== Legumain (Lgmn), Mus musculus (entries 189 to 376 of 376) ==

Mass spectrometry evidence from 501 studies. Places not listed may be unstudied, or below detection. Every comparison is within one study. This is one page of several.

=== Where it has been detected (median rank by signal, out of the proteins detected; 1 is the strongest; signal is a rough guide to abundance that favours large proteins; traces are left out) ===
- Hepa 1-6 cells: rank 4100 of 7800 (1 study)
- somites: rank 4000 of 7500 (1 study)
- retina: rank 3600 of 5900 (4 studies, 2600 to 4400)
- LLC cells: rank 3500 of 5500 (1 study)
- hematopoietic progenitor cells: rank 3800 of 6600 (1 study)
- round spermatids: rank 3400 of 5200 (1 study)
- spinal cord neural stem cells: rank 3500 of 5400 (1 study)
- MEF cells: rank 3400 of 5100 (1 study)
- head: rank 3700 of 5800 (1 study)
- bEnd.3 cells: rank 3600 of 5300 (2 studies, 3500 to 3600)
- spermatocytes: rank 4200 of 7000 (1 study)
- forearm bone: rank 4000 of 6400 (1 study)
- forebrain: rank 4400 of 7600 (1 study)
- CD4+ T cells: rank 4400 of 7100 (1 study)
- CD8+ T cells: rank 4600 of 7700 (3 studies, 4400 to 4900)
- B cells: rank 4400 of 6800 (2 studies, 3600 to 5100)
- primary neurons: rank 5200 of 9200 (1 study)
- MIN6 cells: rank 5100 of 8300 (1 study)

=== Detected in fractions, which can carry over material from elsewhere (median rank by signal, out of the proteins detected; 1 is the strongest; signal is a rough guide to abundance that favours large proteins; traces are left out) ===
- bone marrow-derived macrophages, extracellular vesicles: rank 66 of 830 (1 study)
- Renca cells, extracellular vesicles: rank 77 of 840 (1 study)
- 9091 pancreatic cancer cells, culture medium: rank 140 of 2700 (1 study)
- 8661 pancreatic cancer cells, culture medium: rank 170 of 2600 (1 study)
- mesothelial cells, membranes: rank 310 of 6000 (1 study)
- brain endothelial cells, culture medium: rank 180 of 2000 (1 study)
- kidney, nuclear extract: rank 360 of 7200 (1 study)
- astrocytes, culture medium: rank 270 of 3400 (1 study)
- keratinocytes, culture medium: rank 92 of 330 (1 study)
- embryonic fibroblasts, culture medium: rank 280 of 2200 (2 studies, 130 to 430)
- kidney tubular epithelial cells, mitochondria: rank 240 of 1400 (1 study)
- gonadal white adipocytes, culture medium: rank 580 of 6900 (1 study)
- reprogrammed hepatocytes, culture medium: rank 290 of 1700 (1 study)
- brain, peptide fraction (molecular weight cut-off filtrate): rank 180 of 630 (1 study)
- GT1-7 cells, light organelle pellet: rank 500 of 3500 (1 study)
- bone marrow-derived macrophages, phagosomes: rank 440 of 2100 (1 study)
- bone marrow, cytoplasm: rank 860 of 8000 (1 study)
- liver, mitochondria: rank 430 of 2000 (3 studies, 270 to 580)
- GT1-7 cells, mitochondria: rank 610 of 3400 (1 study)
- mesothelial cells, cytosol: rank 540 of 2600 (1 study)
- liver, extracellular matrix: rank 630 of 2800 (1 study)
- liver, nuclear extract: rank 990 of 6500 (1 study)
- SCLC cells, extracellular vesicles: rank 660 of 2300 (1 study)
- primary hepatocytes, culture medium: rank 800 of 2900 (1 study)
- liver, cytoplasm: rank 1500 of 6600 (1 study)
- C2C12 cells, cytoplasm: rank 1700 of 6900 (1 study)
- small intestinal epithelial cells, membranes: rank 1700 of 6400 (1 study)
- bone marrow, membranes: rank 2200 of 8500 (1 study)
- lung, nuclear extract: rank 2200 of 7400 (1 study)

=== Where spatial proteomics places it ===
- lysosome: E14TG2a cells

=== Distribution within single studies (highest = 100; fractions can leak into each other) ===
- kidney 100, liver 85, brain 11
- kidney 100, liver 64, brain 21
- kidney 100, liver 74, spleen 48, subcutaneous white adipose tissue 43, down to brain 8
- dorsal root ganglion 100, paw skin 70, sciatic nerve 33, dorsal spinal cord 24
- fractions of 4T1 cells: blebbisomes 100, motile vesicles 53, small extracellular vesicles 13, 2800 g pellet 13, down to large extracellular vesicles 8

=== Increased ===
- 3T3-L1 adipocytes differentiated in culture | Lactobacillus reuteri lysate vs untreated, day 8 of differentiation | 1.6x (n=4)
- amniotic fluid of mouse fetuses | day 15 vs day 13 | 2.3x (n=3)
- aorta arch of adult male Ldlr-/- mice | high-fat diet vs normal chow diet | 4.6x (n=5)
- whole aorta of Srf-floxed mice treated with tamoxifen | smooth muscle Srf knockout vs Cre-negative control | 1.7x (n=6)
- whole aorta of Srf-floxed mice treated with tamoxifen | angiotensin II infusion vs no angiotensin II, in control mice | 1.7x (n=6)
- splenic CD23+ B cells from mice, purified and stimulated in vitro | TLR9 ligand added vs none, in wild-type B cells stimulated with anti-IgM and anti-CD40 | 2.1x (n=4)
- splenic CD23+ B cells from mice, purified and stimulated in vitro | TLR9 ligand added vs none, in Rock1 knockout B cells stimulated with anti-IgM and anti-CD40 | 2.1x (n=4)
- blastocysts from C57BL/6J female x PWK/PhJ male mice, cultured in vitro from 8-cell embryos vs full-grown oocytes of C57BL/6J female mice | blastocyst vs full-grown oocyte | quantified only in Blastocyst (n=2)
- blood plasma of C57BL/6 (Black) mice | 5 days after Trypanosoma brucei brucei infection vs before infection, in control Black mice | 20x (n=4)
- blood plasma of haptoglobin-knockout mice | 5 days after Trypanosoma brucei brucei infection vs before infection, in haptoglobin-knockout mice | quantified only in Hp-/-, infected (n=4)
- FACS-sorted blood progenitor cells from mice | GATA-2 -77 enhancer mutant vs wild type | 2.5x (n=3)
- cytoplasmic fraction of bone marrow cells from INR leukemic mice co-cultured with bone marrow endothelial cells | Compound 27 Elovl1 inhibitor (5 days) vs vehicle | 1.8x (n=3)
- membrane fraction of bone marrow cells from INR leukemic mice co-cultured with bone marrow endothelial cells | Compound 27 Elovl1 inhibitor (7 days) vs vehicle | 2.7x (n=3)
- conditioned serum-free medium of differentiated C2C12 myotubes | insulin (10 nM, 6 h) vs untreated | 2.2x (n=5)
- cerebellum of 10-day-old mice | Pex2 knockout vs control | 1.9x (n=5)
- cochleae of male BALB/c mice vs cochleae of adult male BALB/c mice | neonatal vs normal-hearing adult | 3.3x (n=3)
- EpCAM+ colonic epithelial cells sorted from distal colon of C57BL/6 mice | wild-type C. rodentium-attached cells (6 dpi) vs uninfected | 1.9x (n=3)
- EpCAM+ colonic epithelial cells sorted from distal colon of C57BL/6 mice | CRM12 C. rodentium-attached cells (6 dpi) vs uninfected | 1.5x (n=3)
- EpCAM+ colonic epithelial cells sorted from distal colon of C57BL/6 mice | C. rodentium-attached vs non-attached cells, wild-type infection at 6 dpi | 1.7x (n=3)
- corpus callosum of mice | lysolecithin lesion at 7 dpi vs no injection | 4.2x (n=4)
- corpus callosum of mice | lysolecithin lesion at 14 dpi vs no injection | 3.2x (n=5)
- distal colon of mice | treated vs untreated | 2.8x (n=8)
- duodenum of adult MCPT5Cre x ST2f/f mast cell ST2 conditional knockout mice | Hpb infection (day 14) vs naive, in mast cell ST2 cKO mice | 1.6x (n=4)
- mouse embryonic fibroblasts and early iPSC colonies during reprogramming with Yamanaka factors | CYLD-deficient vs wild-type, day 3 of reprogramming | 1.8x (n=3)
- conditioned Opti-MEM medium (secretome) of doxycycline-induced Cas9 mouse embryonic fibroblasts | Dmxl1 and Dmxl2 double knockout vs control sgRNA | 7.9x (n=5)
- epididymal visceral white adipose tissue of mice | 8 weeks high-fat diet vs 8 weeks regular chow | 6.4x (n=5)
- epididymal visceral white adipose tissue of mice | 4 weeks high-fat diet then 4 weeks chow vs 8 weeks regular chow | 8.6x (n=5)
- heart tissue of mice | heterozygous Chchd10 mutant knock-in vs wild type | 1.7x (n=4)
- hearts of mice | AAV wild-type Rbm20 vs PBS, in wild-type mice | 1.6x (n=4)
- hippocampus of female mice | Tg-SwDI vs wild type, both placebo treated | 1.4x (n=4)
- paraffin-embedded ileum of female C57BL/6 mice | Schistosoma mansoni infection (7 weeks) vs uninfected | 4.7x (n=3)
- kidney of adult mice | unilateral ureteral obstruction vs sham operation | 1.9x (n=5)
- Lin-negative leukemia stem cells sorted from spleens of leukemic mice | Slc6a6 (TauT) knockout vs wild type | 2.9x (n=5)
- liver of C57BL/6N-background mice | Apc/Smad4 intestinal cancer cachexia vs wild-type littermates, females | 1.5x (n=2)
- liver of C57BL/6N-background mice | Apc/Smad4 intestinal cancer cachexia vs wild-type littermates, males | 1.4x (n=2)
- liver of BALB/c nude mice | SEKI melanoma xenograft cachexia vs tumour-free controls, females | 1.5x (n=2)
- liver of BALB/c nude mice | SEKI melanoma xenograft cachexia vs tumour-free controls, males | 1.4x (n=2)
- liver of 1-year-old mice | Fbxl4 knockout vs wild type | 1.7x (n=3)
- liver of adult C57BL/6 mice | NRF1 knockout vs control | 1.6x (n=12)
- liver of adult mice fed a high-fat, high-fructose, high-cholesterol (HFFC) diet | arachidonic acid-rich ARASCO oil diet vs standard HFFC diet, in Faah S268D knock-in mice | 1.6x (n=7)
- liver of adult male CD2F1 mice | C26 tumour-bearing cachexia vs PBS control, both vehicle-treated | 1.9x (n=4)
- lung tissue of mice | bleomycin-induced fibrosis at day 28 vs healthy day 0 | 3.7x (n=4)
- lung of adult C57BL/6J mice | bleomycin (21 days) vs PBS, in wild type | 1.5x (n=3)
- quiescent primary lung fibroblasts from mice, grown to confluence in culture | 32 °C vs 37 °C, both in 350 mOsm/l medium | 1.4x (n=2)
- mouse embryonic fibroblast (MEF) cells | osmotic stress (sucrose 450 mosm/L, 24 h) vs control medium, both Bpgm knockdown | 1.7x (n=5)
- mouse NIH-3T3 fibroblasts | valinomycin vs vehicle | quantified only in Valinomycin (n=3)
- oocytes isolated from mouse ovaries | postnatal day 15 vs day 10 | 2.9x (n=6)
- pancreas of mice | cerulein-induced acute pancreatitis vs sham | 1.9x (n=6)
- primary myoblasts isolated from mouse gastrocnemius muscle and expanded in culture | ERK inhibitor (24 h) vs DMSO | 2.4x (n=3)
- proximal colon of mice | treated vs untreated | 1.7x (n=8)
- right ventricle of adult mice | chronic hypoxia vs standard chow diet (normoxia) | 1.7x (n=4)
- sciatic nerve of 4-week-old male mice | spared nerve injury vs sham surgery, 14 days after | 1.9x (n=6)
- back skin of adult mice | imiquimod with vehicle gel vs vehicle gel only | 2.5x (n=6)
- superior mesenteric artery of 14-week-old mice | smooth muscle-specific LRP1 knockout vs wild type | quantified only in LRP1 knockout (n=4)
- testis of 11-month-old male mice | human aromatase overexpression (AROM+) vs wild type | 4.2x (n=3)
- testes of adult mice | Mov10l1 conditional knockout vs littermate control | 1.5x (n=5)
- testis of six-week-old male C57 mice | NHWD870 (4 mg/kg, 3 weeks) vs untreated | 1.5x (n=3)
- visceral white adipose tissue of adult male C57BL/6 mice | high-fat diet vs control diet | 2.4x (n=6)

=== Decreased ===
- mouse 661W photoreceptor-derived cells | 50 uM H2O2 for 6 h vs untreated | 1.5x (n=3)
- mouse 661W photoreceptor-derived cells | 50 uM H2O2 for 12 h vs untreated | 2x (n=3)
- secreted proteins in concentrated culture supernatant of mouse 9091 pancreatic cancer cells | trametinib plus nintedanib (3 days) vs untreated | 3.1x (n=3)
- secreted proteins in concentrated culture supernatant of mouse 9091 pancreatic cancer cells | trametinib plus nintedanib (7 days) vs untreated | 4.3x (n=3)
- primary B cells from mouse lymph nodes | activated vs naive | 3.9x (n=3)
- CD19+ B cells sorted from lymph nodes of adult C57BL/6 mice | LPS and IL-4 (24 h) vs naive | 1.7x (n=3)
- B cells purified from lymph nodes of adult C57BL/6 mice | anti-IgM (40 h) vs naive | 2.3x (n=3)
- B cells purified from lymph nodes of adult C57BL/6 mice | anti-IgM + anti-CD40 (40 h) vs naive | 2.7x (n=3)
- B cells purified from lymph nodes of adult C57BL/6 mice | anti-IgM + anti-CD40 + IL-4 (40 h) vs naive | 2.8x (n=3)
- B cells purified from lymph nodes of adult C57BL/6 mice | anti-IgM + IL-4 (40 h) vs naive | 1.8x (n=3)
- single pre-implantation mouse embryos | FOXO inhibitor vs none, both under mTOR inhibitor for 2 days | 2.3x (n=5)
- CD8+ T cells from wild-type mice | CD3/CD28 stimulation for 48 h vs not stimulated, Foxk1 knockout | 7.1x (n=4)
- cerebrospinal fluid of 3-month-old C57BL/6J mice | pexidartinib (PLX3397) microglia depletion vs untreated control | 2.9x (n=9)
- primary cortical neurons cultured from E16.5 C57BL/6 mouse embryos | NMDA-induced chemical LTD vs untreated | 2x (n=4)
- cultured mouse cells with mutant ZNG1 vs cultured mouse cells with wild-type ZNG1 | ZNG1 mutant vs wild type, both with Beng50 | 1.5x (n=4)
- cultured dorsal root ganglion explants of adult wild-type mice | oxaliplatin (50 uM, 48 h) vs vehicle | 1.7x (n=4)
- post-nuclear supernatant of doxycycline-induced Cas9 mouse embryonic fibroblasts | Wdr7 knockout vs control sgRNA | 2.4x (n=4)
- mouse embryonic stem cells (E14TG2a) differentiated towards epiblast-like cells | 48 h of epiblast-like cell induction vs untreated | 3.5x (n=4)
- mouse embryonic stem cells (E14TG2a) differentiated towards epiblast-like cells | 72 h of epiblast-like cell induction vs untreated | 2.6x (n=4)
- mouse E14Tg2a embryonic stem cells | epiblast-like stem cells (72 h) vs 2iL ground state | 2.4x (n=3)
- mouse E14Tg2a embryonic stem cells | 2iL to serum/LIF for 1 day vs 2iL | 1.7x (n=3)
- medium conditioned for 24 h by gonadal white adipose tissue adipocytes from high-fat-diet-fed mice | medium from Atg7 knockout adipocytes vs medium from wild type adipocytes, both on high-fat diet | 5x (n=4)
- immortalized adult-derived mouse microglial (IMG) cells | LPS (24 h) vs untreated, in wild type cells | 2.3x (n=3)
- immortalized adult-derived mouse microglial (IMG) cells | LPS (24 h) vs untreated, in Kdm5b knockout cells | 2.6x (n=3)
- immortalized bone-marrow-derived macrophages from mice | Pam3CSK4 (100 ng/mL, 6 h) vs untreated | 2.1x (n=3)
- immortalized bone-marrow-derived macrophages from mice | extracellular Kdo2-lipid A (1 ng/mL, 24 h) vs untreated | 1.6x (n=3)
- immortalized bone-marrow-derived macrophages from mice | Pam3CSK4 priming then transfected Kdo2-lipid A vs untreated | 1.9x (n=3)
- immortalized mouse macrophages (wild type) | LPS (6 h) vs untreated | 1.8x (n=3)
- immortalized mouse macrophages (wild type) | LPS (24 h) vs untreated | 2.4x (n=3)
- immortalized mouse macrophages with CRISPR MARCKS knockout | LPS (6 h) vs untreated, in MARCKS knockout cells | 1.7x (n=3)
- immortalized mouse macrophages with CRISPR MARCKS knockout | LPS (24 h) vs untreated, in MARCKS knockout cells | 2.4x (n=3)
- J774.2 mouse macrophage cells | Mycobacterium tuberculosis infection (MOI 5, 24 h) vs uninfected | 2.1x (n=3)
- liver of mice | HPRT1 DsiRNA lipid nanoparticles vs no lipid nanoparticles, LDLR knockout | 1.6x (n=3)
- liver tissue of adult male C57BL/6N mice on a high-fat diet vs liver tissue of adult male C57BL/6N mice on a chow diet | high-fat diet vs chow diet, both vehicle-treated | 1.6x (n=3)
- liver of C57BL/6J mice | 4 weeks vs 1 week of age | 1.6x (n=10)
- livers of adult female mice after 24 h fasting | hepatocyte Tsc1 knockout vs wild type | 1.5x (n=4)
- liver of adult male B6129SF1/J mice | Western diet with sugar water vs low-fat control diet | 2x (n=10)
- mouse macrophages in culture | Neisseria OMVs (50 µg/mL, 24 h) vs PBS | 1.5x (n=3)
- macrophages differentiated in culture from mouse Hoxb8 progenitors with M-CSF | poly(I:C) (10 µg/ml, 24 h) vs untrained | 2.2x (n=4)
- mouse MBEC4 brain microvascular endothelial cells | low arginine vs normal arginine medium, both with DMSO | 1.9x (n=3)
- mouse MBEC4 brain microvascular endothelial cells | low arginine vs normal arginine medium, both with GCN2iB | 1.8x (n=3)
- conditioned medium of cultured pancreatic cancer cells derived from KPCP mouse tumors | BB94 vs DMSO | 2.2x (n=3)
- primary hepatocytes isolated from liver of adult male C57BL/6NTac mice and 2D-cultured vs liver of adult male C57BL/6NTac mice | 24 h 2D culture of primary hepatocytes vs whole liver | 1.6x (n=8)
- mouse RAW264.7 macrophage cells | heat stress vs control | 9.3x (n=3)
- serum-free culture medium (secretome) of mouse RAW264.7 macrophages | repeated LPS stimulation (LPS-tolerant) vs single LPS stimulation | 5.5x (n=4)
- RAW264.7-Dox-Cas9 mouse macrophage cells with Cas9 induced by doxycycline | LPS vs untreated, in ROSA control knockout cells | 1.8x (n=3)
- right ventricle of mice | Pkp2 conditional knockout vs control | 1.4x (n=5)
- sciatic nerve of C57BL/6J mice | 14-week-old vs 4-week-old females | 1.6x (n=3)
- sorted male germ cells from mouse testis | early diplotene vs late pachytene spermatocytes | 2.2x (n=3)

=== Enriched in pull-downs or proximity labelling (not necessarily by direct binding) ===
- APEX2 proximity-labelling streptavidin pull-downs from mouse C2C12 myoblasts | Twinkle-K320E-APEX2 vs empty vector | quantified only in K320E-APEX2 (n=3)
- anti-HA pull-downs from immortalized mouse embryonic fibroblasts | LysoTag lysosome IP vs mock IP, wild-type VPS35 | 43x (n=6)
- anti-HA pull-downs from immortalized mouse embryonic fibroblasts | LysoTag lysosome IP vs mock IP, VPS35 D620N | 42x (n=6)
- anti-HA pull-downs from homozygous VPS35 D620N knock-in mouse embryonic fibroblasts | LysoTag lysosome IP vs mock IP | 17x (n=6)
- lysosomal immunoprecipitates from doxycycline-inducible Cas9 mouse embryonic fibroblasts expressing TMEM192 tags | TMEM192-3xHA Lyso-IP vs TMEM192-2xFlag control IP | 4x (n=4)
- phagosome lumen proximity-labeling pull-downs from immortalized mouse bone marrow-derived macrophages | HRP-coated E. coli phagosome labeling vs unlabeled E. coli control | quantified only in HRP E. coli (n=3)
- lysosome immunoprecipitates from liver of adult mice | LysoTag (L+) lysosome IP vs control (L-) IP | 85x (n=3)
- anti-HA lysosome immunoprecipitates from mouse Neuro-2a neuroblastoma cells | TMEM192-3xHA anti-HA LysoIP vs untagged background, cells without human APOE | 16x (n=3)
- anti-HA lysosome immunoprecipitates from mouse Neuro-2a neuroblastoma cells | TMEM192-3xHA anti-HA LysoIP vs untagged background, cells expressing human APOE3 | 24x (n=3)
- anti-HA lysosome immunoprecipitates from mouse Neuro-2a neuroblastoma cells | TMEM192-3xHA anti-HA LysoIP vs untagged background, cells expressing human APOE4 | 37x (n=3)

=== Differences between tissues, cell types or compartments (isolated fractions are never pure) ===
- extracellular vesicles from mouse 4T1 breast cancer cells | MoVes vs small EVs | 4.4x higher (n=3)
- extracellular vesicles from mouse 4T1 breast cancer cells | MoVes vs large EVs | 5.4x higher (n=3)
- Mus musculus | isolated brain endothelial cells vs full brain tissue | 1.8x higher (n=4)
- Mus musculus | GFP-positive interneurons vs GFP-negative cells, both sham | 1.9x lower (n=6)
- Mus musculus | distal vs proximal colon epithelium | 1.7x lower (n=4)
- Mus musculus | dorsal spinal cord vs dorsal root ganglia | 3.7x lower (n=6)
- FACS-sorted cells from mouse embryonic stem cell-derived gastruloids | RFP-positive vs reporter-negative cells | quantified only in RFP-positive (n=3)
- Mus musculus | kidney vs brain | 9.3x higher (n=2)
- Mus musculus | kidney vs brain | 4.8x higher (n=2)
- Mus musculus nuclear extract | kidney vs liver, ZT4 | 3.4x higher (n=3)
- Mus musculus nuclear extract | kidney vs liver, ZT7 | 2.3x higher (n=3)
- Mus musculus | Lgr5-high cells vs Lgr5-low cells | 2.2x lower (n=12)
- Mus musculus | liver vs brain | 8x higher (n=2)
- Mus musculus | liver vs brain | 3.1x higher (n=2)
- Mus musculus nuclear extract | lung vs liver, ZT10 | 4x lower (n=3)
- mouse neural stem cells | nucleus vs whole cell input | 2x lower (n=4)
- Mus musculus | sorted mast cells vs total peritoneal exudate cells | 3.4x lower (n=6)
- soleus muscle of mice, dissected into parts | tendon vs central muscle | 5.1x higher (n=4)